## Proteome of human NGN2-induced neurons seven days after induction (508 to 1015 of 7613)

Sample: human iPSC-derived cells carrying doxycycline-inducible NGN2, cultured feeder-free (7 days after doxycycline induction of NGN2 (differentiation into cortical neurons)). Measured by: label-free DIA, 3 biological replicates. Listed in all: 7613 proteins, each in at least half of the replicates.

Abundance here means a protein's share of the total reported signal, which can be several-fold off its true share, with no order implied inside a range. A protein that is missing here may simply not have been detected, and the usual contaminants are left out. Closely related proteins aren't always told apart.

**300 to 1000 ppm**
ACLY – ATP-citrate synthase
ACTA1 – Actin, alpha skeletal muscle
ACTR3 – Actin-related protein 3
ADD2 – Beta-adducin
AK4 – Adenylate kinase 4, mitochondrial
AKAP12 – A-kinase anchor protein 12
AKR1A1 – Aldo-keto reductase family 1 member A1
ARL3 – ADP-ribosylation factor-like protein 3
ARL8A – ADP-ribosylation factor-like protein 8A
ARPC2 – Actin-related protein 2/3 complex subunit 2
ATAD3A – ATPase family AAA domain-containing protein 3A
ATP1A1 – Sodium/potassium-transporting ATPase subunit alpha-1
ATP1B3 – Sodium/potassium-transporting ATPase subunit beta-3
BANF1 – Barrier-to-autointegration factor
BCAT1 – Branched-chain-amino-acid aminotransferase, cytosolic
BTF3L4 – Transcription factor BTF3 homolog 4
C1QBP – Complement component 1 Q subcomponent-binding protein, mitochondrial
CALM1/CALM2/CALM3 – Calmodulin-1
CARS1 – Cysteine--tRNA ligase, cytoplasmic
CDC42 – Cell division control protein 42 homolog
CKAP4 – Cytoskeleton-associated protein 4
CMAS – N-acylneuraminate cytidylyltransferase
COX5B – Cytochrome c oxidase subunit 5B, mitochondrial
COX7A2 – Cytochrome c oxidase subunit 7A2, mitochondrial
CPE – Carboxypeptidase E
CPNE1 – Copine-1
CSE1L – Exportin-2
CSTB – Cystatin-B
CTSB – Cathepsin B
CXADR – Coxsackievirus and adenovirus receptor
CYCS – Cytochrome c
DHX15 – ATP-dependent RNA helicase DHX15
DNM3 – Dynamin-3
DPYSL4 – Dihydropyrimidinase-related protein 4
ECH1 – Delta(3,5)-Delta(2,4)-dienoyl-CoA isomerase, mitochondrial
EEF1B2 – Elongation factor 1-beta
EIF2S1 – Eukaryotic translation initiation factor 2 subunit 1
EIF3A – Eukaryotic translation initiation factor 3 subunit A
EIF3B – Eukaryotic translation initiation factor 3 subunit B
EIF3D – Eukaryotic translation initiation factor 3 subunit D
EIF5 – Eukaryotic translation initiation factor 5
ELAVL1 – ELAV-like protein 1
ELAVL4 – ELAV-like protein 4
EPHX1 – Epoxide hydrolase 1
FABP3 – Fatty acid-binding protein, heart
GAP43 – Neuromodulin
GATD3 – Glutamine amidotransferase-like class 1 domain-containing protein 3, mitochondrial
GET3 – ATPase GET3
GLOD4 – Glyoxalase domain-containing protein 4
GPX1 – Glutathione peroxidase 1
GRHPR – Glyoxylate reductase/hydroxypyruvate reductase
GSK3B – Glycogen synthase kinase-3 beta
GSPT1 – Eukaryotic peptide chain release factor GTP-binding subunit ERF3A
H1-0 – Histone H1.0
HDGF – Hepatoma-derived growth factor
HMGA2 – High mobility group protein HMGI-C
HSD17B10 – 3-hydroxyacyl-CoA dehydrogenase type-2
HSPA2 – Heat shock-related 70 kDa protein 2
IARS1 – Isoleucine--tRNA ligase, cytoplasmic
IGF2BP3 – Insulin-like growth factor 2 mRNA-binding protein 3
LMNB2 – Lamin-B2
LONP1 – Lon protease homolog, mitochondrial
MAP4 – Microtubule-associated protein 4
MPP2 – MAGUK p55 subfamily member 2
MTCH2 – Mitochondrial carrier homolog 2
MTHFD1 – C-1-tetrahydrofolate synthase, cytoplasmic
NAP1L4 – Nucleosome assembly protein 1-like 4
NARS1 – Asparagine--tRNA ligase, cytoplasmic
NDUFA8 – NADH dehydrogenase [ubiquinone] 1 alpha subcomplex subunit 8
NDUFV1 – NADH dehydrogenase [ubiquinone] flavoprotein 1, mitochondrial
NOP56 – Nucleolar protein 56
NPEPPS – Puromycin-sensitive aminopeptidase
PABPN1 – Polyadenylate-binding protein 2
PGLS – 6-phosphogluconolactonase
PMPCB – Mitochondrial-processing peptidase subunit beta
PPP1CA – Serine/threonine-protein phosphatase PP1-alpha catalytic subunit
PPP2CA – Serine/threonine-protein phosphatase 2A catalytic subunit alpha isoform
PRAF2 – PRA1 family protein 2
PRKRA – Interferon-inducible double-stranded RNA-dependent protein kinase activator A
PRPF8 – Pre-mRNA-processing-splicing factor 8
PSAT1 – Phosphoserine aminotransferase
PSMA1 – Proteasome subunit alpha type-1
PSMA3 – Proteasome subunit alpha type-3
PSMA5 – Proteasome subunit alpha type-5
PSMC5 – 26S proteasome regulatory subunit 8
PSMD1 – 26S proteasome non-ATPase regulatory subunit 1
PSMD4 – 26S proteasome non-ATPase regulatory subunit 4
PSMD6 – 26S proteasome non-ATPase regulatory subunit 6
PSMD7 – 26S proteasome non-ATPase regulatory subunit 7
PTBP1 – Polypyrimidine tract-binding protein 1
PYGB – Glycogen phosphorylase, brain form
QPRT – Nicotinate-nucleotide pyrophosphorylase [carboxylating]
RAB18 – Ras-related protein Rab-18
RALB – Ras-related protein Ral-B
RALBP1 – RalA-binding protein 1
RARS1 – Arginine--tRNA ligase, cytoplasmic
RBM8A – RNA-binding protein 8A
RBMX – RNA-binding motif protein, X chromosome
RCN1 – Reticulocalbin-1
RPL19 – Large ribosomal subunit protein eL19
RPL21 – Large ribosomal subunit protein eL21
RPL23A – Large ribosomal subunit protein uL23
RPL28 – Large ribosomal subunit protein eL28
RPL35 – Large ribosomal subunit protein uL29
RPL5 – Large ribosomal subunit protein uL18
RPS7 – Small ribosomal subunit protein eS7
SAFB2 – Scaffold attachment factor B2
SCRN1 – Secernin-1
SDHA – Succinate dehydrogenase [ubiquinone] flavoprotein subunit, mitochondrial
SEC31A – Protein transport protein Sec31A
SEC61B – Protein transport protein Sec61 subunit beta
SEPTIN11 – Septin-11
SEPTIN9 – Septin-9
SF3B1 – Splicing factor 3B subunit 1
SH3BGRL3 – SH3 domain-binding glutamic acid-rich-like protein 3
SLC25A1 – Tricarboxylate transport protein, mitochondrial
SLC2A1 – Solute carrier family 2, facilitated glucose transporter member 1
SLC2A3 – Solute carrier family 2, facilitated glucose transporter member 3
SLC3A2 – Amino acid transporter heavy chain SLC3A2
SLIRP – SRA stem-loop-interacting RNA-binding protein, mitochondrial
SMARCA1 – SWI/SNF-related matrix-associated actin-dependent regulator of chromatin subfamily A member 1
SNRNP70 – U1 small nuclear ribonucleoprotein 70 kDa
SNRPD2 – Small nuclear ribonucleoprotein Sm D2
SNRPE – Small nuclear ribonucleoprotein E
SRI – Sorcin
SRRT – Serrate RNA effector molecule homolog
TFAM – Transcription factor A, mitochondrial
TOMM40 – Mitochondrial import receptor subunit TOM40 homolog
TOMM70 – Mitochondrial import receptor subunit TOM70
TOP1 – DNA topoisomerase 1
TXNL1 – Thioredoxin-like protein 1
UBE2L3 – Ubiquitin-conjugating enzyme E2 L3
UBE2M – NEDD8-conjugating enzyme Ubc12
VDAC3 – Non-selective voltage-gated ion channel VDAC3

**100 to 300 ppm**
AASDHPPT – L-aminoadipate-semialdehyde dehydrogenase-phosphopantetheinyl transferase
AASS – Alpha-aminoadipic semialdehyde synthase, mitochondrial
ABHD10 – Palmitoyl-protein thioesterase ABHD10, mitochondrial
ABRACL – Costars family protein ABRACL
ACADVL – Very long-chain specific acyl-CoA dehydrogenase, mitochondrial
ACIN1 – Apoptotic chromatin condensation inducer in the nucleus
ACOT13 – Acyl-coenzyme A thioesterase 13
ACOT7 – Cytosolic acyl coenzyme A thioester hydrolase
ACP1 – Low molecular weight phosphotyrosine protein phosphatase
ACSL3 – Fatty acid CoA ligase Acsl3
ACSL4 – Long-chain-fatty-acid--CoA ligase 4
ACTN4 – Alpha-actinin-4
ACTR2 – Actin-related protein 2
ADD1 – Alpha-adducin
AFAP1 – Actin filament-associated protein 1
AFG3L2 – Mitochondrial inner membrane m-AAA protease component AFG3L2
AHSA1 – Activator of 90 kDa heat shock protein ATPase homolog 1
AIFM1 – Apoptosis-inducing factor 1, mitochondrial
AIMP1 – Aminoacyl tRNA synthase complex-interacting multifunctional protein 1
AK1 – Adenylate kinase isoenzyme 1
AK3 – GTP:AMP phosphotransferase AK3, mitochondrial
ALDH18A1 – Delta-1-pyrroline-5-carboxylate synthase
ALDH2 – Aldehyde dehydrogenase, mitochondrial
ALDH3A2 – Aldehyde dehydrogenase family 3 member A2
ALDH4A1 – Delta-1-pyrroline-5-carboxylate dehydrogenase, mitochondrial
ALDH9A1 – 4-trimethylaminobutyraldehyde dehydrogenase
ALYREF – THO complex subunit 4
ANK2 – Ankyrin-2
ANP32E – Acidic leucine-rich nuclear phosphoprotein 32 family member E
AP1G1 – AP-1 complex subunit gamma-1
AP2A1 – AP-2 complex subunit alpha-1
AP2A2 – AP-2 complex subunit alpha-2
AP2B1 – AP-2 complex subunit beta
AP2M1 – AP-2 complex subunit mu
AP2S1 – AP-2 complex subunit sigma
AP3M1 – AP-3 complex subunit mu-1
APEH – Acylamino-acid-releasing enzyme
API5 – Apoptosis inhibitor 5
APOE – Apolipoprotein E
ARCN1 – Coatomer subunit delta
ARHGAP1 – Rho GTPase-activating protein 1
ARHGDIA – Rho GDP-dissociation inhibitor 1
ARPC5 – Actin-related protein 2/3 complex subunit 5
ASAH1 – Acid ceramidase
ASNS – Asparagine synthetase [glutamine-hydrolyzing]
ATP2B1 – Plasma membrane calcium-transporting ATPase 1
ATP5MK – ATP synthase F(0) complex subunit k, mitochondrial
ATP6V1B2 – V-type proton ATPase subunit B, brain isoform
ATP6V1E1 – V-type proton ATPase subunit E 1
ATP6V1H – V-type proton ATPase subunit H
BAG6 – Large proline-rich protein BAG6
BCAP31 – B-cell receptor-associated protein 31
BLVRA – Biliverdin reductase A
BSCL2 – Seipin
BUB3 – Mitotic checkpoint protein BUB3
BZW1 – eIF5-mimic protein 2
BZW2 – eIF5-mimic protein 1
CACNA2D1 – Voltage-dependent calcium channel subunit alpha-2/delta-1
CACYBP – Calcyclin-binding protein
CADPS – Calcium-dependent secretion activator 1
CADPS2 – Calcium-dependent secretion activator 2
CAMKV – CaM kinase-like vesicle-associated protein
CAPRIN1 – Caprin-1
CAPZA2 – F-actin-capping protein subunit alpha-2
CBS – Cystathionine beta-synthase
CBX1 – Chromobox protein homolog 1
CBX5 – Chromobox protein homolog 5
CCAR2 – Cell cycle and apoptosis regulator protein 2
CEP170 – Centrosomal protein of 170 kDa
CHCHD3 – MICOS complex subunit MIC19
CHD4 – Chromodomain-helicase-DNA-binding protein 4
CIAPIN1 – Anamorsin
CLASP1 – CLIP-associating protein 1
CLTB – Clathrin light chain B
CNTFR – Ciliary neurotrophic factor receptor subunit alpha
CNTN1 – Contactin-1
COPB1 – Coatomer subunit beta
CORO1B – Coronin-1B
CORO1C – Coronin-1C
CORO7 – Coronin-7
COX6B1 – Cytochrome c oxidase subunit 6B1
CPSF6 – Cleavage and polyadenylation specificity factor subunit 6
CPSF7 – Cleavage and polyadenylation specificity factor subunit 7
CPVL – Probable serine carboxypeptidase CPVL
CSDE1 – Cold shock domain-containing protein E1
CSNK2B – Casein kinase II subunit beta
CTBP2 – C-terminal-binding protein 2
CTPS1 – CTP synthase 1
CTTN – Src substrate cortactin
CYB5R1 – NADH-cytochrome b5 reductase 1
DARS2 – Aspartate--tRNA ligase, mitochondrial
DBI – Acyl-CoA-binding protein
DCTN1 – Dynactin subunit 1
DCTN3 – Dynactin subunit 3
DCX – Neuronal migration protein doublecortin
DDB1 – DNA damage-binding protein 1
DDX19A – ATP-dependent RNA helicase DDX19A
DDX21 – Nucleolar RNA helicase 2
DDX3X – ATP-dependent RNA helicase DDX3X
DDX6 – Probable ATP-dependent RNA helicase DDX6
DECR1 – 2,4-dienoyl-CoA reductase [(3E)-enoyl-CoA-producing], mitochondrial
DHRS7 – Dehydrogenase/reductase SDR family member 7
DNAJA1 – DnaJ homolog subfamily A member 1
DNAJA2 – DnaJ homolog subfamily A member 2
DNAJB11 – DnaJ homolog subfamily B member 11
DPM1 – Dolichol-phosphate mannosyltransferase subunit 1
DSTN – Destrin
DYNC1LI2 – Cytoplasmic dynein 1 light intermediate chain 2
EEF1E1 – Eukaryotic translation elongation factor 1 epsilon-1
EIF2S3 – Eukaryotic translation initiation factor 2 subunit 3
EIF3E – Eukaryotic translation initiation factor 3 subunit E
EIF3F – Eukaryotic translation initiation factor 3 subunit F
EIF3I – Eukaryotic translation initiation factor 3 subunit I
EIF3J – Eukaryotic translation initiation factor 3 subunit J
EIF4B – Eukaryotic translation initiation factor 4B
EIF4E – Eukaryotic translation initiation factor 4E
EIF6 – Eukaryotic translation initiation factor 6
ELAVL2 – ELAV-like protein 2
ELAVL3 – ELAV-like protein 3
EML4 – Echinoderm microtubule-associated protein-like 4
ENAH – Protein enabled homolog
ENY2 – Transcription and mRNA export factor ENY2
EPB41 – Protein 4.1
EPRS1 – Bifunctional glutamate/proline--tRNA ligase
ERH – Enhancer of rudimentary homolog
ETF1 – Eukaryotic peptide chain release factor subunit 1
EWSR1 – RNA-binding protein EWS
FARSA – Phenylalanine--tRNA ligase alpha subunit
FDFT1 – Squalene synthase
FDPS – Farnesyl pyrophosphate synthase
FKBP2 – Peptidyl-prolyl cis-trans isomerase FKBP2
FKBP4 – Peptidyl-prolyl cis-trans isomerase FKBP4
FTH1 – Ferritin heavy chain
FXR1 – RNA-binding protein FXR1
FXR2 – RNA-binding protein FXR2
GAA – Lysosomal alpha-glucosidase
GABARAPL2 – Gamma-aminobutyric acid receptor-associated protein-like 2
GART – Trifunctional purine biosynthetic protein adenosine-3
GBA1 – Lysosomal acid glucosylceramidase
GCN1 – Stalled ribosome sensor GCN1
GDAP1 – Ganglioside-induced differentiation-associated protein 1
GFM1 – Elongation factor G, mitochondrial
GLDC – Glycine dehydrogenase (decarboxylating), mitochondrial
GLG1 – Golgi apparatus protein 1
GLS – Glutaminase kidney isoform, mitochondrial
GMPS – GMP synthase [glutamine-hydrolyzing]
GNA11 – Guanine nucleotide-binding protein subunit alpha-11
GNAI1 – Guanine nucleotide-binding protein G(i) subunit alpha-1
GNAI3 – Guanine nucleotide-binding protein G(i) subunit alpha-3
GPC2 – Glypican-2
GPS1 – COP9 signalosome complex subunit 1
GSTO1 – Glutathione S-transferase omega-1
GTF2I – General transcription factor II-I
HADH – Hydroxyacyl-coenzyme A dehydrogenase, mitochondrial
HADHA – Trifunctional enzyme subunit alpha, mitochondrial
HARS1 – Histidine--tRNA ligase, cytoplasmic
HDAC1 – Histone deacetylase 1
HDAC2 – Histone deacetylase 2
HDGFL2 – Hepatoma-derived growth factor-related protein 2
HDLBP – Vigilin
HINT1 – Adenosine 5'-monophosphoramidase HINT1
HMGB1 – High mobility group protein B1
HMGB3 – High mobility group protein B3
HNRNPAB – Heterogeneous nuclear ribonucleoprotein A/B
HNRNPF – Heterogeneous nuclear ribonucleoprotein F
HNRNPUL1 – Heterogeneous nuclear ribonucleoprotein U-like protein 1
HPCAL1 – Hippocalcin-like protein 1
HSD17B12 – Very-long-chain 3-oxoacyl-CoA reductase
HSD17B4 – Peroxisomal multifunctional enzyme type 2
HSDL1 – Inactive hydroxysteroid dehydrogenase-like protein 1
HSPB1 – Heat shock protein beta-1
IARS2 – Isoleucine--tRNA ligase, mitochondrial
IDH3A – Isocitrate dehydrogenase [NAD] subunit alpha, mitochondrial
IGF2R – Cation-independent mannose-6-phosphate receptor
IMPA1 – Inositol monophosphatase 1
IPO7 – Importin-7
IST1 – IST1 homolog
ITGB1 – Integrin beta-1
KCTD12 – BTB/POZ domain-containing protein KCTD12
KIF2A – Kinesin-like protein KIF2A
KIF5B – Kinesin-1 heavy chain
LAP3 – Cytosol aminopeptidase
LARP1 – La-related protein 1
LMAN1 – Protein ERGIC-53
LMAN2 – Vesicular integral-membrane protein VIP36
LRRC40 – Leucine-rich repeat-containing protein 40
LRRC47 – Leucine-rich repeat-containing protein 47
LSM2 – U6 snRNA-associated Sm-like protein LSm2
LSM3 – U6 snRNA-associated Sm-like protein LSm3
LSM4 – U6 snRNA-associated Sm-like protein LSm4
LSM8 – U6 snRNA-associated Sm-like protein LSm8
LTA4H – Leukotriene A-4 hydrolase
LYPLA1 – Acyl-protein thioesterase 1
LYPLA2 – Acyl-protein thioesterase 2
MAGOHB – Protein mago nashi homolog 2
MAP1A – Microtubule-associated protein 1A
MAP4K4 – Mitogen-activated protein kinase kinase kinase kinase 4
MAPK1 – Mitogen-activated protein kinase 1
MAPRE3 – Microtubule-associated protein RP/EB family member 3
MARS1 – Methionine--tRNA ligase, cytoplasmic
MCTS1 – Malignant T-cell-amplified sequence 1
MINK1 – Misshapen-like kinase 1
MLEC – Malectin
MRPS34 – Small ribosomal subunit protein mS34
MYG1 – MYG1 exonuclease
MYL6B – Myosin light chain 6B
MYL9 – Myosin regulatory light polypeptide 9
MYO18A – Unconventional myosin-XVIIIa
MYO1B – Unconventional myosin-Ib
MYO5A – Unconventional myosin-Va
NAGK – N-acetyl-D-glucosamine kinase
NANS – N-acetylneuraminate-9-phosphate synthase
NAPG – Gamma-soluble NSF attachment protein
NASP – Nuclear autoantigenic sperm protein
NCSTN – Nicastrin
NDUFA10 – NADH dehydrogenase [ubiquinone] 1 alpha subcomplex subunit 10, mitochondrial
NDUFA13 – NADH dehydrogenase [ubiquinone] 1 alpha subcomplex subunit 13
NDUFA2 – NADH dehydrogenase [ubiquinone] 1 alpha subcomplex subunit 2
NDUFA4 – Cytochrome c oxidase subunit NDUFA4
NDUFA9 – NADH dehydrogenase [ubiquinone] 1 alpha subcomplex subunit 9, mitochondrial
NDUFB1 – NADH dehydrogenase [ubiquinone] 1 beta subcomplex subunit 1
NDUFB10 – NADH dehydrogenase [ubiquinone] 1 beta subcomplex subunit 10
NDUFB11 – NADH dehydrogenase [ubiquinone] 1 beta subcomplex subunit 11, mitochondrial
NDUFB3 – NADH dehydrogenase [ubiquinone] 1 beta subcomplex subunit 3
NDUFB4 – NADH dehydrogenase [ubiquinone] 1 beta subcomplex subunit 4
NDUFB9 – NADH dehydrogenase [ubiquinone] 1 beta subcomplex subunit 9
NDUFC2 – NADH dehydrogenase [ubiquinone] 1 subunit C2
NDUFS1 – NADH-ubiquinone oxidoreductase 75 kDa subunit, mitochondrial
NDUFS2 – NADH dehydrogenase [ubiquinone] iron-sulfur protein 2, mitochondrial
NDUFS7 – NADH dehydrogenase [ubiquinone] iron-sulfur protein 7, mitochondrial
NOMO3/NOMO2 – BOS complex subunit NOMO3
NOVA1 – RNA-binding protein Nova-1
NSDHL – Sterol-4-alpha-carboxylate 3-dehydrogenase, decarboxylating
NUCB1 – Nucleobindin-1
NUCKS1 – Nuclear ubiquitous casein and cyclin-dependent kinase substrate 1
NUDC – Nuclear migration protein nudC
NUP107 – Nuclear pore complex protein Nup107
OTUB1 – Ubiquitin thioesterase OTUB1
P2RX3 – P2X purinoceptor 3
PABPC4 – Polyadenylate-binding protein 4
PAK2 – Serine/threonine-protein kinase PAK 2
PCYOX1 – Prenylcysteine oxidase 1
PDCD5 – Programmed cell death protein 5
PEPD – Xaa-Pro dipeptidase
PFAS – Phosphoribosylformylglycinamidine synthase
PGRMC2 – Membrane-associated progesterone receptor component 2
PI4KA – Phosphatidylinositol 4-kinase alpha
PMPCA – Mitochondrial-processing peptidase subunit alpha
PMVK – Phosphomevalonate kinase
POR – NADPH--cytochrome P450 reductase
PPA1 – Inorganic pyrophosphatase
PPP1CB – Serine/threonine-protein phosphatase PP1-beta catalytic subunit
PPP1R14B – Protein phosphatase 1 regulatory subunit 14B
PPP1R7 – Protein phosphatase 1 regulatory subunit 7
PPP2R2A – Serine/threonine-protein phosphatase 2A 55 kDa regulatory subunit B alpha isoform
PRDX4 – Peroxiredoxin-4
PREP – Prolyl endopeptidase
PRKACB – cAMP-dependent protein kinase catalytic subunit beta
PRKAR2A – cAMP-dependent protein kinase type II-alpha regulatory subunit
PRMT1 – Protein arginine N-methyltransferase 1
PRMT5 – Protein arginine N-methyltransferase 5
PRPF19 – Pre-mRNA-processing factor 19
PRXL2A – Peroxiredoxin-like 2A
PSIP1 – PC4 and SFRS1-interacting protein
PSMA2 – Proteasome subunit alpha type-2
PSMA6 – Proteasome subunit alpha type-6
PSMB1 – Proteasome subunit beta type-1
PSMB3 – Proteasome subunit beta type-3
PSMB5 – Proteasome subunit beta type-5
PSMB7 – Proteasome subunit beta type-7
PSMC6 – 26S proteasome regulatory subunit 10B
PSME1 – Proteasome activator complex subunit 1
PSME3 – Proteasome activator complex subunit 3
PTPA – Serine/threonine-protein phosphatase 2A activator
PTPN1 – Tyrosine-protein phosphatase non-receptor type 1
PYCR1 – Pyrroline-5-carboxylate reductase 1, mitochondrial
QARS1 – Glutamine--tRNA ligase
RAB10 – Ras-related protein Rab-10
RAB14 – Ras-related protein Rab-14
RAB21 – Ras-related protein Rab-21
RAB2A – Ras-related protein Rab-2A
RAP1GDS1 – Rap1 GTPase-GDP dissociation stimulator 1
RBM14 – RNA-binding protein 14
RBM39 – RNA-binding protein 39
RCC1 – Regulator of chromosome condensation
RCC2 – Protein RCC2
RCN2 – Reticulocalbin-2
RDH11 – Retinol dehydrogenase 11
RNH1 – Ribonuclease inhibitor
RNPS1 – RNA-binding protein with serine-rich domain 1
RO60 – RNA-binding protein RO60
RPL13A – Large ribosomal subunit protein uL13
RPL34 – Large ribosomal subunit protein eL34
RPS23 – Small ribosomal subunit protein uS12
RPS28 – Small ribosomal subunit protein eS28
RPS5 – Small ribosomal subunit protein uS7
RSL1D1 – Ribosomal L1 domain-containing protein 1
RTCA – RNA 3'-terminal phosphate cyclase
RTRAF – RNA transcription, translation and transport factor protein
RUFY2 – RUN and FYVE domain-containing protein 2
SACM1L – Phosphatidylinositol-3-phosphatase SAC1
SAE1 – SUMO-activating enzyme subunit 1
SAR1B – Small COPII coat GTPase SAR1B
SART3 – Spliceosome associated factor 3, U4/U6 recycling protein
SEC24C – Protein transport protein Sec24C
SEPTIN2 – Septin-2
SERBP1 – SERPINE1 mRNA-binding protein 1
SERPINH1 – Serpin H1
SF3A1 – Splicing factor 3A subunit 1
SF3A3 – Splicing factor 3A subunit 3
SF3B3 – Splicing factor 3B subunit 3
SH3BGRL – Adapter SH3BGRL
SKP1 – S-phase kinase-associated protein 1
SLC25A22 – Mitochondrial glutamate carrier 1
SLC25A24 – Mitochondrial adenyl nucleotide antiporter SLC25A24
SLC25A5 – ADP/ATP translocase 2
SMARCA5 – SWI/SNF-related matrix-associated actin-dependent regulator of chromatin subfamily A member 5
SNRPA – U1 small nuclear ribonucleoprotein A
SNRPA1 – U2 small nuclear ribonucleoprotein A'
SNRPD1 – Small nuclear ribonucleoprotein Sm D1
SNRPG – Small nuclear ribonucleoprotein G
SNU13 – NHP2-like protein 1
SNX3 – Sorting nexin-3
SOD1 – Superoxide dismutase [Cu-Zn]
SOD2 – Superoxide dismutase [Mn], mitochondrial
SPCS2 – Signal peptidase complex subunit 2
SRC – Proto-oncogene tyrosine-protein kinase Src
SRP14 – Signal recognition particle 14 kDa protein
SRSF9 – Serine/arginine-rich splicing factor 9
SSR1 – Translocon-associated protein subunit alpha
SSR4 – Translocon-associated protein subunit delta
STMN1 – Stathmin
STT3A – Dolichyl-diphosphooligosaccharide--protein glycosyltransferase subunit STT3A
STT3B – Dolichyl-diphosphooligosaccharide--protein glycosyltransferase subunit STT3B
SUB1 – Activated RNA polymerase II transcriptional coactivator p15
TARDBP – TAR DNA-binding protein 43
TECR – Very-long-chain enoyl-CoA reductase
THRAP3 – Thyroid hormone receptor-associated protein 3
THY1 – Thy-1 membrane glycoprotein
TIA1 – Cytotoxic granule associated RNA binding protein TIA1
TIMM44 – Mitochondrial import inner membrane translocase subunit TIM44
TIMM50 – Mitochondrial import inner membrane translocase subunit TIM50
TMED9 – Transmembrane emp24 domain-containing protein 9
TMEM33 – Transmembrane protein 33
TMEM97 – Sigma intracellular receptor 2
TMPO – Lamina-associated polypeptide 2, isoform alpha
TNPO1 – Transportin-1
TOP2B – DNA topoisomerase 2-beta
TP53BP1 – TP53-binding protein 1
TPM4 – Tropomyosin alpha-4 chain
TPP2 – Tripeptidyl-peptidase 2
TPT1 – Translationally-controlled tumor protein
TRIM71 – E3 ubiquitin-protein ligase TRIM71
TXNDC17 – Thioredoxin domain-containing protein 17
TXNDC5 – Thioredoxin domain-containing protein 5
U2AF1 – Splicing factor U2AF 35 kDa subunit
UBA2 – SUMO-activating enzyme subunit 2
UBA6 – Ubiquitin-like modifier-activating enzyme 6
UBE2D3/UBE2D2 – Ubiquitin-conjugating enzyme E2 D3
UBE2I – SUMO-conjugating enzyme UBC9
UBE2K – Ubiquitin-conjugating enzyme E2 K
UGGT1 – UDP-glucose:glycoprotein glucosyltransferase 1
UGP2 – UTP--glucose-1-phosphate uridylyltransferase
UQCR10 – Cytochrome b-c1 complex subunit 9
UQCRC2 – Cytochrome b-c1 complex subunit 2, mitochondrial
UQCRH – Cytochrome b-c1 complex subunit 6, mitochondrial
USO1 – General vesicular transport factor p115
USP14 – Ubiquitin carboxyl-terminal hydrolase 14
USP7 – Ubiquitin carboxyl-terminal hydrolase 7
VAPA – Vesicle-associated membrane protein-associated protein A
VCL – Vinculin
XPNPEP1 – Xaa-Pro aminopeptidase 1
YBX1 – Y-box-binding protein 1
ZNF207 – BUB3-interacting and GLEBS motif-containing protein ZNF207